6-Deoxyglucose

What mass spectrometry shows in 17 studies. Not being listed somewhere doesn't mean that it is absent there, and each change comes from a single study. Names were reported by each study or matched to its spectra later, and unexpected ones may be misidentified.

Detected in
- cultured cells (Escherichia coli)  2 studies
- liver (Mus musculus)  2 studies
- cultured cells (Acinetobacter johnsonii)  1 study
- cultured cells (Acinetobacter radioresistens)  1 study
- inflorescence (Arabidopsis thaliana)  1 study
- leaf (Arabidopsis thaliana)  1 study
- root (Arabidopsis thaliana)  1 study
- duodenum (Canis lupus familiaris)  1 study
- ileum (Canis lupus familiaris)  1 study
- colon (Canis lupus familiaris)  1 study
- rectum (Canis lupus familiaris)  1 study
- feces (Felis catus)  1 study
- fruit (Fragaria x ananassa)  1 study
- feces (Homo sapiens with microbial community)  1 study
- blood serum (Homo sapiens)  1 study
- feces (Homo sapiens)  1 study
- leaf (Lactuca sativa)  1 study
- fruit (Malus domestica)  1 study
- bone marrow-derived macrophages (Mus musculus)  1 study
- brain (Mus musculus)  1 study
- blood serum (Mus musculus)  1 study
- leaf (Ocimum basilicum)  1 study
- duodenum (Rattus norvegicus)  1 study
- ileum (Rattus norvegicus)  1 study
- cultured cells (Salmonella enterica)  1 study
- cultured cells (Salmonella enterica subsp. enterica serovar Typhimurium)  1 study
- fruit (Solanum lycopersicum)  1 study
- feces (microbial community with Canis lupus familiaris)  1 study

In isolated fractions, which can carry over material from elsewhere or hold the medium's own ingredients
- cultured cells, culture medium (Acinetobacter johnsonii)  1 study
- cultured cells, culture medium (Acinetobacter radioresistens)  1 study
- cultured cells, culture medium (Escherichia coli)  1 study

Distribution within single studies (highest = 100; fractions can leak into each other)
- Canis lupus familiaris: rectum 100, colon 64, ileum 20, duodenum 8

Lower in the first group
- clindamycin with placebo (days 26-28) vs baseline, in feces of healthy adult domestic shorthair cats: 2.7× (n=8)

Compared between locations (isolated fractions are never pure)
- colon vs ileum, in intestinal contents of healthy adult dogs: 6.8× higher (n=6)